== Danio rerio tfa (Serotransferrin) [B8JL43] ==

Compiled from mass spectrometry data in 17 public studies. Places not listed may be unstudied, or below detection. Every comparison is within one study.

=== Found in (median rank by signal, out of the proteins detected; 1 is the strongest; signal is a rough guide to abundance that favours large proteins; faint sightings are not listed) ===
• atrium; rank 16 of 5300 (1 study)
• testis; rank 8 of 1100 (1 study)
• eye; rank 22 of 1700 (2 studies, 17 to 26)
• ventricle; rank 48 of 5000 (1 study)
• heart; rank 24 of 1200 (1 study)
• heart atrium; rank 42 of 830 (1 study)
• heart ventricle; rank 33 of 440 (1 study)
• liver; rank 100 of 3000 (2 studies, 14 to 200)
• embryo; rank 76 of 1500 (3 studies, 36 to 110)
• gastrointestinal tract; rank 160 of 1700 (1 study)
• medulla oblongata; rank 99 of 580 (1 study)
• telencephalon; rank 110 of 700 (1 study)
• gut; rank 96 of 480 (1 study)
• tectum and habenula; rank 140 of 720 (1 study)
• larval trunk; rank 480 of 5700 (1 study)
• larva; rank 400 of 1300 (1 study)

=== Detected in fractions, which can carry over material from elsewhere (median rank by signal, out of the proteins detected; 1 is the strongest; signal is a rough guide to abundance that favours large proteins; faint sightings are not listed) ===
• skeletal muscle, mitochondria; rank 200 of 1100 (1 study)
• retina photoreceptors, outer segments; rank 280 of 1000 (1 study)

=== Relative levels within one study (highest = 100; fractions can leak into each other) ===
• fractions of heart ventricle: whole 100, half-decellularized extracellular matrix 16, decellularized extracellular matrix 14